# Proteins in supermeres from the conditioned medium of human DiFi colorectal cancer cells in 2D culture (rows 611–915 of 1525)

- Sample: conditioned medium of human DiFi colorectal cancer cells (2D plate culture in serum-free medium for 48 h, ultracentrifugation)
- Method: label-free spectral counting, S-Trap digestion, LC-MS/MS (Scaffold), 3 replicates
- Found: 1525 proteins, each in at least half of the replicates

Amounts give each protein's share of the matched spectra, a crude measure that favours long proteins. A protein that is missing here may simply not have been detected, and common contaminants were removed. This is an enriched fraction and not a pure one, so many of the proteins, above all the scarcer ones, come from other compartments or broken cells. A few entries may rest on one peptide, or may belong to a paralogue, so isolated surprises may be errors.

Ephrin type-B receptor 4 (EPHB4): 370 ppm, annotated in: cell membrane; Urokinase-type plasminogen activator (PLAU): 370 ppm, annotated in: secreted; Nucleotide exchange factor SIL1 (SIL1): 370 ppm, annotated in: endoplasmic reticulum; Small ribosomal subunit protein uS2 (RPSA): 370 ppm, annotated in: cell membrane and cytoplasm; Platelet-activating factor acetylhydrolase IB subunit beta (PAFAH1B1): 370 ppm, annotated in: cytoplasm and cytoskeleton; Serpin B6 (SERPINB6): 370 ppm, annotated in: cytoplasm; Large ribosomal subunit protein uL11 (RPL12): 370 ppm, annotated in: cytoplasm; AP-1 complex subunit mu-1 (AP1M1): 370 ppm, annotated in: Golgi and cytoplasmic vesicle; General vesicular transport factor p115 (USO1): 370 ppm, annotated in: cytoplasm and cytosol; Ribosome biogenesis protein WDR12 (WDR12): 370 ppm, annotated in: nucleus and nucleolus.
Thioredoxin-like protein 1 (TXNL1): 370 ppm, annotated in: cytoplasm and nucleus; Isochorismatase domain-containing protein 1 (ISOC1): 360 ppm; Metalloproteinase inhibitor 1 (TIMP1): 360 ppm, annotated in: secreted; Hexokinase-2 (HK2): 360 ppm, annotated in: mitochondrion and cytoplasm; GMP reductase 2 (GMPR2): 360 ppm; NEDD8-activating enzyme E1 catalytic subunit (UBA3): 360 ppm; Polypeptide N-acetylgalactosaminyltransferase 10 (GALNT10): 360 ppm, annotated in: Golgi; Splicing factor 3B subunit 4 (SF3B4): 360 ppm, annotated in: nucleus; Protein TFG (TFG): 360 ppm, annotated in: endoplasmic reticulum; Methionine aminopeptidase 2 (METAP2): 360 ppm, annotated in: cytoplasm.
Stress-70 protein, mitochondrial (HSPA9): 360 ppm, annotated in: mitochondrion and nucleus; Cytosolic purine 5'-nucleotidase (NT5C2): 360 ppm, annotated in: cytoplasm and cytosol; SUMO-activating enzyme subunit 1 (SAE1): 360 ppm, annotated in: nucleus; N-acetyllactosaminide beta-1,3-N-acetylglucosaminyltransferase 3 (B3GNT3): 360 ppm, annotated in: Golgi; Talin-2 (TLN2): 360 ppm, annotated in: cytoplasm and cell junction; TBC1 domain family member 4 (TBC1D4): 360 ppm, annotated in: cytoplasm; Catechol O-methyltransferase (COMT): 360 ppm, annotated in: cytoplasm and cell membrane; 1,4-alpha-glucan-branching enzyme (GBE1): 350 ppm; Poly(U)-binding-splicing factor PUF60 (PUF60): 350 ppm, annotated in: nucleus; Neurogenic locus notch homolog protein 1 (NOTCH1): 350 ppm, annotated in: cell membrane and late endosome membrane.
Eukaryotic translation initiation factor 3 subunit A (EIF3A): 350 ppm, annotated in: cytoplasm; Oxygen-dependent coproporphyrinogen-III oxidase, mitochondrial (CPOX): 340 ppm, annotated in: mitochondrion; Eukaryotic translation initiation factor 3 subunit C (EIF3C): 340 ppm, annotated in: cytoplasm; Methionine adenosyltransferase 2 subunit beta (MAT2B): 340 ppm; Natural cytotoxicity triggering receptor 3 ligand 1 (NCR3LG1): 340 ppm, annotated in: cell membrane; Reticulocalbin-1 (RCN1): 340 ppm, annotated in: endoplasmic reticulum; Oxysterol-binding protein 1 (OSBP): 340 ppm, annotated in: cytoplasm and cytosol; Heterogeneous nuclear ribonucleoprotein D-like (HNRNPDL): 340 ppm, annotated in: nucleus and cytoplasm; Small nuclear ribonucleoprotein Sm D2 (SNRPD2): 340 ppm, annotated in: cytoplasm and cytosol; V-type proton ATPase catalytic subunit A (ATP6V1A): 340 ppm, annotated in: cytoplasm and cytosol.
5'(3')-deoxyribonucleotidase, cytosolic type (NT5C): 340 ppm, annotated in: cytoplasm; Fumarylacetoacetase (FAH): 340 ppm; Selenide, water dikinase 1 (SEPHS1): 340 ppm, annotated in: cell membrane and nucleus; Dynamin-like GTPase OPA1, mitochondrial (OPA1): 340 ppm, annotated in: mitochondrion; Transportin-1 (TNPO1): 340 ppm, annotated in: cytoplasm and nucleus; 45 kDa calcium-binding protein (SDF4): 340 ppm, annotated in: Golgi and cytoplasm; Aldo-keto reductase family 1 member A1 (AKR1A1): 340 ppm, annotated in: cytoplasm and cytosol; Eukaryotic initiation factor 4A-III (EIF4A3): 340 ppm, annotated in: nucleus and cytoplasm; 5'-nucleotidase domain-containing protein 1 (NT5DC1): 340 ppm; Small nuclear ribonucleoprotein E (SNRPE): 340 ppm, annotated in: cytoplasm and cytosol.
Serine/threonine-protein phosphatase PP1-beta catalytic subunit (PPP1CB): 330 ppm, seen in 2 of 3, annotated in: cytoplasm and nucleus; Eukaryotic translation initiation factor 3 subunit E (EIF3E): 330 ppm, annotated in: cytoplasm and nucleus; Switch-associated protein 70 (SWAP70): 330 ppm, annotated in: cytoplasm and cell membrane; Phosphatidylinositol transfer protein beta isoform (PITPNB): 330 ppm, annotated in: Golgi and endoplasmic reticulum; Actin-histidine N-methyltransferase (SETD3): 330 ppm, annotated in: cytoplasm and nucleus; Matrix metalloproteinase-15 (MMP15): 330 ppm, annotated in: membrane; Urokinase plasminogen activator surface receptor (PLAUR): 330 ppm, annotated in: cell membrane and cell projection; Beta-arrestin-1 (ARRB1): 330 ppm, annotated in: cytoplasm and nucleus; Kynurenine--oxoglutarate transaminase 3 (KYAT3): 330 ppm; Small nuclear ribonucleoprotein-associated protein N (SNRPN): 330 ppm, annotated in: nucleus.
Prefoldin subunit 2 (PFDN2): 330 ppm, annotated in: nucleus and cytoplasm; Quinone oxidoreductase (CRYZ): 330 ppm, annotated in: cytoplasm; Hsc70-interacting protein (ST13): 330 ppm, annotated in: cytoplasm; Ras GTPase-activating protein-binding protein 1 (G3BP1): 330 ppm, annotated in: cytoplasm and cytosol; D-aminoacyl-tRNA deacylase 1 (DTD1): 330 ppm, annotated in: nucleus and cytoplasm; Isoamyl acetate-hydrolyzing esterase 1 homolog (IAH1): 330 ppm; Lactoylglutathione lyase (GLO1): 330 ppm; Ribose-phosphate pyrophosphokinase 2 (PRPS2): 330 ppm; Proteasome adapter and scaffold protein ECM29 (ECPAS): 330 ppm, annotated in: endoplasmic reticulum and endosome; eIF5-mimic protein 1 (BZW2): 330 ppm, annotated in: cytoplasm.
Septin-8 (SEPTIN8): 330 ppm, annotated in: cytoplasm and cytoskeleton; Syntaxin-binding protein 2 (STXBP2): 330 ppm; N-acetyllactosaminide beta-1,3-N-acetylglucosaminyltransferase 2 (B3GNT2): 320 ppm, annotated in: Golgi; UTP--glucose-1-phosphate uridylyltransferase (UGP2): 310 ppm, annotated in: cytoplasm; Nucleosome assembly protein 1-like 1 (NAP1L1): 310 ppm, annotated in: nucleus and melanosome; Immunity-related GTPase family Q protein (IRGQ): 310 ppm, annotated in: lysosome and cytoplasmic vesicle; Alpha-soluble NSF attachment protein (NAPA): 310 ppm, annotated in: cell membrane; Superoxide dismutase [Mn], mitochondrial (SOD2): 310 ppm, annotated in: mitochondrion; Calcium-binding protein 39 (CAB39): 310 ppm, annotated in: cytoplasm; Gamma-interferon-inducible lysosomal thiol reductase (IFI30): 310 ppm, annotated in: secreted and lysosome.
Eukaryotic translation initiation factor 3 subunit I (EIF3I): 310 ppm, annotated in: cytoplasm; GDP-fucose protein O-fucosyltransferase 1 (POFUT1): 310 ppm, annotated in: endoplasmic reticulum; Caspase-6 (CASP6): 310 ppm, annotated in: cytoplasm and nucleus; Histone deacetylase 2 (HDAC2): 310 ppm, annotated in: nucleus and cytoplasm; NudC domain-containing protein 1 (NUDCD1): 310 ppm, annotated in: cytoplasm and nucleus; BRO1 domain-containing protein BROX (BROX): 310 ppm, annotated in: nucleus; AP-2 complex subunit mu (AP2M1): 310 ppm, annotated in: cell membrane and membrane; SUMO-conjugating enzyme UBC9 (UBE2I): 310 ppm, annotated in: nucleus and cytoplasm; Deoxyribonuclease-2-alpha (DNASE2): 310 ppm, annotated in: lysosome; Cyclic GMP-AMP phosphodiesterase SMPDL3A (SMPDL3A): 310 ppm, annotated in: secreted.
Probable ATP-dependent RNA helicase DDX6 (DDX6): 310 ppm, annotated in: cytoplasm and p-body; Aspartate--tRNA ligase, cytoplasmic (DARS1): 310 ppm, annotated in: cytoplasm and cytosol; NSFL1 cofactor p47 (NSFL1C): 300 ppm, annotated in: nucleus and Golgi; Ephrin-B2 (EFNB2): 300 ppm, annotated in: cell membrane and cell junction; Pigment epithelium-derived factor (SERPINF1): 300 ppm, annotated in: secreted and melanosome; Macrophage-capping protein (CAPG): 300 ppm, annotated in: nucleus and cytoplasm; Cingulin (CGN): 300 ppm, annotated in: cell junction and tight junction; Exosome complex component RRP42 (EXOSC7): 300 ppm, annotated in: nucleus and nucleolus; Nascent polypeptide-associated complex subunit alpha, muscle-specific form (NACA): 300 ppm, annotated in: cytoplasm and nucleus; Beta-mannosidase (MANBA): 300 ppm, annotated in: lysosome.
Coronin-1A (CORO1A): 300 ppm, annotated in: cytoplasm and cytoskeleton; Beta-1,4-galactosyltransferase 4 (B4GALT4): 300 ppm, annotated in: Golgi and secreted; Actin-related protein 2/3 complex subunit 1B (ARPC1B): 300 ppm, annotated in: cytoplasm and cytoskeleton; Small ribosomal subunit protein uS3 (RPS3): 300 ppm, annotated in: cytoplasm and nucleus; Polyadenylate-binding protein-interacting protein 1 (PAIP1): 300 ppm, annotated in: cytoplasm; Lysosomal Pro-X carboxypeptidase (PRCP): 300 ppm, annotated in: lysosome; GDH/6PGL endoplasmic bifunctional protein (H6PD): 300 ppm, annotated in: endoplasmic reticulum; Heme-binding protein 2 (HEBP2): 300 ppm, annotated in: cytoplasm and mitochondrion; Alpha-adducin (ADD1): 300 ppm, annotated in: cytoplasm and cytoskeleton; Exosome RNA helicase MTR4 (MTREX): 300 ppm, annotated in: nucleus and nucleoplasm.
Acid ceramidase (ASAH1): 300 ppm, annotated in: lysosome and secreted; Glutamine-dependent NAD(+) synthetase (NADSYN1): 300 ppm; Platelet-activating factor acetylhydrolase IB subunit alpha2 (PAFAH1B2): 300 ppm, annotated in: cytoplasm; Phospholipase B-like 1 (PLBD1): 300 ppm, annotated in: lysosome; Lysosomal acid lipase/cholesteryl ester hydrolase (LIPA): 300 ppm, annotated in: lysosome; 116 kDa U5 small nuclear ribonucleoprotein component (EFTUD2): 300 ppm, annotated in: nucleus; Activator of 90 kDa heat shock protein ATPase homolog 1 (AHSA1): 290 ppm, annotated in: cytoplasm and cytosol; Ras-related protein Rab-7a (RAB7A): 290 ppm, annotated in: cytoplasmic vesicle and phagosome membrane; Zinc finger RNA-binding protein (ZFR): 290 ppm, annotated in: nucleus and cytoplasm; Ubiquitin carboxyl-terminal hydrolase isozyme L3 (UCHL3): 280 ppm, annotated in: cytoplasm.
N-acetylglucosamine-1-phosphotransferase subunit gamma (GNPTG): 280 ppm, annotated in: secreted and Golgi; Ribonuclease K6 (RNASE6): 280 ppm, annotated in: secreted and lysosome; KH domain-containing, RNA-binding, signal transduction-associated protein 1 (KHDRBS1): 280 ppm, annotated in: nucleus and cytoplasm; Catenin alpha-1 (CTNNA1): 280 ppm, annotated in: cytoplasm and cytoskeleton; Replication protein A 32 kDa subunit (RPA2): 280 ppm, annotated in: nucleus and pml body; Splicing factor 3A subunit 1 (SF3A1): 280 ppm, annotated in: nucleus; Integral membrane protein 2B (ITM2B): 280 ppm, annotated in: Golgi and cell membrane; Chromobox protein homolog 3 (CBX3): 280 ppm, annotated in: nucleus; Ras-related C3 botulinum toxin substrate 1 (RAC1): 280 ppm, annotated in: cell membrane and melanosome; Protein mago nashi homolog (MAGOH): 280 ppm, annotated in: nucleus and cytoplasm.
Protein kinase C and casein kinase substrate in neurons protein 2 (PACSIN2): 280 ppm, annotated in: cytoplasm and cytoskeleton; Heparan-sulfate 6-O-sulfotransferase 2 (HS6ST2): 270 ppm, annotated in: membrane; Nucleobindin-2 (NUCB2): 270 ppm, annotated in: Golgi and membrane; Receptor tyrosine-protein kinase erbB-3 (ERBB3): 270 ppm, annotated in: cell membrane and secreted; Regulation of nuclear pre-mRNA domain-containing protein 1B (RPRD1B): 270 ppm, annotated in: nucleus; Microtubule-associated protein RP/EB family member 1 (MAPRE1): 270 ppm, annotated in: cytoplasm and cytoskeleton; Sortilin (SORT1): 270 ppm, annotated in: Golgi and endosome membrane; Ecto-ADP-ribosyltransferase 3 (ART3): 270 ppm, annotated in: cell membrane; Gephyrin (GPHN): 270 ppm, annotated in: postsynaptic cell membrane and cell membrane; Inorganic pyrophosphatase 2, mitochondrial (PPA2): 270 ppm, annotated in: mitochondrion.
5-hydroxymethyl-dUMP N-hydrolase (DNPH1): 270 ppm, annotated in: cytoplasm and nucleus; Calcium-binding protein 39-like (CAB39L): 270 ppm; dCTP pyrophosphatase 1 (DCTPP1): 270 ppm, annotated in: mitochondrion and nucleus; Inosine-5'-monophosphate dehydrogenase 2 (IMPDH2): 270 ppm, annotated in: cytoplasm and nucleus; Sepiapterin reductase (SPR): 270 ppm, annotated in: cytoplasm; Semaphorin-3B (SEMA3B): 270 ppm, annotated in: secreted and endoplasmic reticulum; N-acetylgalactosaminyltransferase 7 (GALNT7): 270 ppm, annotated in: Golgi; Growth/differentiation factor 15 (GDF15): 270 ppm, annotated in: secreted; Heat shock protein 75 kDa, mitochondrial (TRAP1): 270 ppm, seen in 2 of 3, annotated in: mitochondrion; Single-stranded DNA-binding protein, mitochondrial (SSBP1): 270 ppm, annotated in: mitochondrion.
Transforming protein RhoA (RHOA): 270 ppm, annotated in: cell membrane and cytoplasm; Ras GTPase-activating protein-binding protein 2 (G3BP2): 270 ppm, annotated in: cytoplasm and stress granule; 3'(2'),5'-bisphosphate nucleotidase 1 (BPNT1): 270 ppm; Rho guanine nucleotide exchange factor 7 (ARHGEF7): 270 ppm, annotated in: cell junction and focal adhesion; Branched-chain-amino-acid aminotransferase, mitochondrial (BCAT2): 270 ppm, annotated in: mitochondrion; Heat shock 70 kDa protein 13 (HSPA13): 270 ppm, annotated in: microsome and endoplasmic reticulum; Prefoldin subunit 6 (PFDN6): 270 ppm; 26S proteasome non-ATPase regulatory subunit 5 (PSMD5): 260 ppm; Lysosomal alpha-mannosidase (MAN2B1): 260 ppm, annotated in: lysosome; Ephrin-B1 (EFNB1): 260 ppm, annotated in: cell membrane and membrane raft.
Podocalyxin-like protein 2 (PODXL2): 260 ppm, annotated in: membrane; Tubulointerstitial nephritis antigen-like (TINAGL1): 260 ppm, annotated in: secreted; Eukaryotic translation initiation factor 3 subunit K (EIF3K): 250 ppm, annotated in: nucleus and cytoplasm; Prostasin (PRSS8): 250 ppm, annotated in: cell membrane and secreted; Prothymosin alpha (PTMA): 250 ppm, annotated in: nucleus; Programmed cell death protein 6 (PDCD6): 250 ppm, annotated in: endoplasmic reticulum and cytoplasmic vesicle; Protein phosphatase methylesterase 1 (PPME1): 250 ppm; Putative protein-lysine deacylase ABHD14B (ABHD14B): 250 ppm, annotated in: cytoplasm and nucleus; Serine hydroxymethyltransferase, mitochondrial (SHMT2): 250 ppm, annotated in: mitochondrion and cytoplasm; Eukaryotic translation initiation factor 3 subunit H (EIF3H): 250 ppm, annotated in: cytoplasm.
Small nuclear ribonucleoprotein Sm D3 (SNRPD3): 250 ppm, annotated in: cytoplasm and cytosol; Cytosolic endo-beta-N-acetylglucosaminidase (ENGASE): 250 ppm, annotated in: cytoplasm and cytosol; GDP-mannose 4,6 dehydratase (GMDS): 250 ppm; Bifunctional 3'-phosphoadenosine 5'-phosphosulfate synthase 1 (PAPSS1): 250 ppm; Semaphorin-6A (SEMA6A): 250 ppm, annotated in: cell membrane; Probable ATP-dependent RNA helicase DDX5 (DDX5): 250 ppm, annotated in: nucleus and nucleolus; Testin (TES): 250 ppm, annotated in: cytoplasm and cell junction; Protein S100-A11 (S100A11): 250 ppm, annotated in: cytoplasm and nucleus; Non-POU domain-containing octamer-binding protein (NONO): 250 ppm, annotated in: nucleus and nucleolus; Transcobalamin-2 (TCN2): 240 ppm, seen in 2 of 3, annotated in: secreted.
Cell adhesion molecule CEACAM1 (CEACAM1): 240 ppm, annotated in: cell membrane and lateral cell membrane; Porphobilinogen deaminase (HMBS): 240 ppm, annotated in: cytoplasm and cytosol; Transforming growth factor beta receptor type 3 (TGFBR3): 240 ppm, annotated in: cell membrane and secreted; Procollagen C-endopeptidase enhancer 2 (PCOLCE2): 240 ppm, annotated in: secreted; Mitochondrial import receptor subunit TOM70 (TOMM70): 240 ppm, annotated in: mitochondrion; Serine/threonine-protein phosphatase CPPED1 (CPPED1): 240 ppm, annotated in: cytoplasm; Transcription factor BTF3 (BTF3): 240 ppm, annotated in: cytoplasm and nucleus; Sec1 family domain-containing protein 1 (SCFD1): 240 ppm, annotated in: cytoplasm and endoplasmic reticulum; SCY1-like protein 2 (SCYL2): 240 ppm, annotated in: cytoplasmic vesicle and clathrin-coated vesicle; Ras-related protein Rab-1A (RAB1A): 240 ppm, annotated in: Golgi and endoplasmic reticulum.
GDP-L-fucose synthase (GFUS): 240 ppm; Cleavage stimulation factor subunit 1 (CSTF1): 240 ppm, annotated in: nucleus; TIP41-like protein (TIPRL): 240 ppm, annotated in: cytoplasm; Splicing factor 3A subunit 2 (SF3A2): 240 ppm, annotated in: nucleus; Ketohexokinase (KHK): 240 ppm; Transcriptional regulator protein Pur-beta (PURB): 240 ppm, annotated in: nucleus; Vacuolar protein sorting-associated protein 29 (VPS29): 240 ppm, annotated in: cytoplasm and membrane; HLA class I histocompatibility antigen, C alpha chain (HLA-C): 240 ppm, annotated in: cell membrane and endoplasmic reticulum; Epithelial splicing regulatory protein 1 (ESRP1): 240 ppm, annotated in: nucleus; Nectin-2 (NECTIN2): 240 ppm, annotated in: cell membrane.
Isoleucine--tRNA ligase, mitochondrial (IARS2): 230 ppm, annotated in: mitochondrion; Anterior gradient protein 2 homolog (AGR2): 230 ppm, annotated in: secreted and endoplasmic reticulum; Golgi membrane protein 1 (GOLM1): 230 ppm, annotated in: Golgi; BOS complex subunit NOMO3 (NOMO3): 230 ppm, seen in 2 of 3, annotated in: endoplasmic reticulum; Alpha-centractin (ACTR1A): 230 ppm, annotated in: cytoplasm and cytoskeleton; 6-phosphogluconolactonase (PGLS): 220 ppm, annotated in: cytoplasm; LINE-1 retrotransposable element ORF1 protein (L1RE1): 220 ppm, annotated in: nucleus and nucleolus; Large ribosomal subunit protein eL6 (RPL6): 220 ppm, annotated in: cytoplasm and cytosol; Pterin-4-alpha-carbinolamine dehydratase (PCBD1): 220 ppm, annotated in: cytoplasm and nucleus; Poliovirus receptor (PVR): 220 ppm, annotated in: cell membrane and secreted.
Actin-related protein 2/3 complex subunit 1A (ARPC1A): 220 ppm, annotated in: cytoplasm and cytoskeleton; Beta-2-microglobulin (B2M): 220 ppm, annotated in: secreted and cell surface; Metalloproteinase inhibitor 3 (TIMP3): 220 ppm, annotated in: secreted and extracellular space; Cadherin-related family member 1 (CDHR1): 220 ppm, annotated in: cell membrane; RNA-splicing ligase RtcB homolog (RTCB): 220 ppm, annotated in: nucleus and cytoplasm; Protein argonaute-2 (AGO2): 220 ppm, annotated in: cytoplasm and p-body; Serine/threonine-protein phosphatase 6 regulatory subunit 3 (PPP6R3): 220 ppm, annotated in: cytoplasm and nucleus; Mitotic checkpoint protein BUB3 (BUB3): 220 ppm, annotated in: nucleus and chromosome; Acyl-protein thioesterase 1 (LYPLA1): 220 ppm, annotated in: cytoplasm and cell membrane; Prostaglandin E synthase 3 (PTGES3): 220 ppm, annotated in: cytoplasm.
Sphingomyelin phosphodiesterase (SMPD1): 220 ppm, annotated in: lysosome and lipid droplet; Cell division control protein 42 homolog (CDC42): 220 ppm, annotated in: cell membrane and cytoplasm; Coatomer subunit delta (ARCN1): 220 ppm, annotated in: cytoplasm and Golgi; N-acetylneuraminate-9-phosphate synthase (NANS): 220 ppm; Persulfide dioxygenase ETHE1, mitochondrial (ETHE1): 220 ppm, annotated in: cytoplasm and nucleus; Double-stranded RNA-binding protein Staufen homolog 1 (STAU1): 220 ppm, annotated in: cytoplasm and rough endoplasmic reticulum; C-terminal-binding protein 1 (CTBP1): 220 ppm, annotated in: cytoplasm and nucleus; DnaJ homolog subfamily A member 1 (DNAJA1): 220 ppm, annotated in: membrane and cytoplasm; Lysosomal phospholipase A and acyltransferase (PLA2G15): 220 ppm, annotated in: lysosome and secreted; Glycerol-3-phosphate phosphatase (PGP): 220 ppm.
Serine/arginine-rich splicing factor 7 (SRSF7): 220 ppm, annotated in: nucleus and cytoplasm; Large ribosomal subunit protein eL22 (RPL22): 220 ppm, annotated in: cytoplasm; Microtubule-actin cross-linking factor 1, isoforms 1/2/3/4/5 (MACF1): 220 ppm, annotated in: cytoplasm and cytoskeleton; SWI/SNF complex subunit SMARCC1 (SMARCC1): 220 ppm, annotated in: nucleus and cytoplasm; NAD(P)H dehydrogenase [quinone] 1 (NQO1): 220 ppm, annotated in: cytoplasm and cytosol; Nuclear autoantigenic sperm protein (NASP): 210 ppm, annotated in: cytoplasm and nucleus; Semaphorin-4C (SEMA4C): 210 ppm, annotated in: postsynaptic density membrane and cytoplasmic vesicle; Small glutamine-rich tetratricopeptide repeat-containing protein alpha (SGTA): 210 ppm, annotated in: cytoplasm and nucleus; Ubiquitin-ribosomal protein eS31 fusion protein (RPS27A): 210 ppm, annotated in: cytoplasm and nucleus; SRSF protein kinase 1 (SRPK1): 210 ppm, annotated in: cytoplasm and nucleus.
Ataxin-10 (ATXN10): 210 ppm, annotated in: cytoplasm and perinuclear region; Cytoplasmic dynein 1 heavy chain 1 (DYNC1H1): 210 ppm, annotated in: cytoplasm and cytoskeleton; Serine hydroxymethyltransferase, cytosolic (SHMT1): 210 ppm, annotated in: cytoplasm; 26S proteasome regulatory subunit 6A (PSMC3): 210 ppm, annotated in: cytoplasm and nucleus; HLA class I histocompatibility antigen, A alpha chain (HLA-A): 210 ppm, annotated in: cell membrane and endoplasmic reticulum; COP9 signalosome complex subunit 3 (COPS3): 210 ppm, annotated in: cytoplasm and nucleus; Integrin beta-4 (ITGB4): 210 ppm, annotated in: cell membrane and cell junction; Eukaryotic translation initiation factor 3 subunit F (EIF3F): 210 ppm, annotated in: cytoplasm; Neutrophil gelatinase-associated lipocalin (LCN2): 210 ppm, annotated in: secreted and cytoplasmic granule lumen; Biotinidase (BTD): 210 ppm, annotated in: secreted and extracellular space.
Ephrin type-B receptor 1 (EPHB1): 210 ppm, annotated in: cell membrane and early endosome membrane; 3-hydroxyisobutyryl-CoA hydrolase, mitochondrial (HIBCH): 210 ppm, annotated in: mitochondrion; Angio-associated migratory cell protein (AAMP): 210 ppm, annotated in: cell membrane and cytoplasm; Double-strand-break repair protein rad21 homolog (RAD21): 210 ppm, annotated in: nucleus and chromosome; eIF5-mimic protein 2 (BZW1): 210 ppm; Protein transport protein Sec31A (SEC31A): 210 ppm, annotated in: cytoplasm and cytoplasmic vesicle; Heme-binding protein 1 (HEBP1): 210 ppm, annotated in: cytoplasm; Serine/threonine-protein kinase 24 (STK24): 210 ppm, annotated in: cytoplasm and nucleus; D-dopachrome decarboxylase (DDT): 210 ppm, annotated in: cytoplasm; Leucine-rich repeat-containing protein 59 (LRRC59): 210 ppm, annotated in: microsome membrane and endoplasmic reticulum.
Adenosine kinase (ADK): 210 ppm, annotated in: nucleus and cytoplasm; Disintegrin and metalloproteinase domain-containing protein 9 (ADAM9): 210 ppm, annotated in: cell membrane and secreted; Transcription elongation factor SPT6 (SUPT6H): 210 ppm, annotated in: nucleus; Glycosaminoglycan xylosylkinase (FAM20B): 210 ppm, annotated in: Golgi; ADP-ribosylhydrolase ARH3 (ADPRS): 210 ppm, annotated in: nucleus and cytoplasm; Tyrosine--tRNA ligase, cytoplasmic (YARS1): 210 ppm, annotated in: cytoplasm and nucleus; 26S proteasome non-ATPase regulatory subunit 1 (PSMD1): 210 ppm; Importin subunit alpha-1 (KPNA2): 200 ppm, annotated in: cytoplasm and nucleus; Ephrin type-A receptor 2 (EPHA2): 200 ppm, annotated in: cell membrane and cell projection; Histone acetyltransferase type B catalytic subunit (HAT1): 200 ppm, annotated in: nucleus and mitochondrion.
Metalloprotease TIKI1 (TRABD2A): 200 ppm, annotated in: cell membrane; Receptor tyrosine-protein kinase erbB-2 (ERBB2): 200 ppm, annotated in: cell membrane and cell projection; Serine-threonine kinase receptor-associated protein (STRAP): 190 ppm, annotated in: cytoplasm and nucleus; Protein-lysine N-trimethyltransferase SMYD5 (SMYD5): 190 ppm, annotated in: cytoplasm; Ras-related protein Rab-11B (RAB11B): 190 ppm, annotated in: recycling endosome membrane and cytoplasmic vesicle; Protein diaphanous homolog 1 (DIAPH1): 190 ppm, annotated in: cell membrane and cell projection; Nicotinate-nucleotide pyrophosphorylase [carboxylating] (QPRT): 190 ppm; Disintegrin and metalloproteinase domain-containing protein 15 (ADAM15): 190 ppm, annotated in: endomembrane system and cell junction; Actin-related protein 2/3 complex subunit 3 (ARPC3): 190 ppm, annotated in: cytoplasm and cytoskeleton; Polypeptide N-acetylgalactosaminyltransferase 18 (GALNT18): 190 ppm, annotated in: Golgi.
Dynactin subunit 1 (DCTN1): 190 ppm, annotated in: cytoplasm and cytoskeleton; Retinoic acid receptor responder protein 1 (RARRES1): 190 ppm, annotated in: membrane and secreted; WD40 repeat-containing protein SMU1 (SMU1): 190 ppm, annotated in: cytoplasm and nucleus; Far upstream element-binding protein 1 (FUBP1): 190 ppm, annotated in: nucleus; Small ribosomal subunit protein uS11 (RPS14): 190 ppm, annotated in: cytoplasm and nucleus; Protein SGT1 homolog (SUGT1): 190 ppm, annotated in: cytoplasm and nucleus; Peptidyl-prolyl cis-trans isomerase FKBP10 (FKBP10): 190 ppm, annotated in: endoplasmic reticulum; Protein phosphatase 3 catalytic subunit alpha (PPP3CA): 190 ppm, annotated in: cytoplasm and cell membrane; THUMP domain-containing protein 1 (THUMPD1): 190 ppm; Bleomycin hydrolase (BLMH): 190 ppm, annotated in: cytoplasm and cytoplasmic granule.
Cell adhesion molecule 4 (CADM4): 190 ppm, annotated in: membrane; E3 ubiquitin-protein ligase UBR4 (UBR4): 190 ppm, annotated in: cytoplasm and cytoskeleton; Bone morphogenetic protein 4 (BMP4): 190 ppm, annotated in: secreted and extracellular space; DnaJ homolog subfamily A member 2 (DNAJA2): 190 ppm, annotated in: membrane; Nectin-3 (NECTIN3): 190 ppm, annotated in: cell membrane and postsynaptic cell membrane; Antileukoproteinase (SLPI): 190 ppm, annotated in: secreted; Oligoribonuclease, mitochondrial (REXO2): 190 ppm, annotated in: mitochondrion and cytoplasm; Laminin subunit gamma-2 (LAMC2): 190 ppm, annotated in: secreted and extracellular space; Thioredoxin reductase 2, mitochondrial (TXNRD2): 190 ppm, annotated in: mitochondrion; Small nuclear ribonucleoprotein F (SNRPF): 190 ppm, annotated in: cytoplasm and cytosol.
Ubiquitin-conjugating enzyme E2 variant 1 (UBE2V1): 190 ppm, annotated in: nucleus; Transportin-2 (TNPO2): 190 ppm, annotated in: cytoplasm and nucleus; WD repeat-containing protein 5 (WDR5): 190 ppm, annotated in: nucleus; Negative elongation factor B (NELFB): 190 ppm, annotated in: nucleus; Translation initiation factor eIF2B subunit alpha (EIF2B1): 190 ppm, annotated in: cytoplasm and cytosol.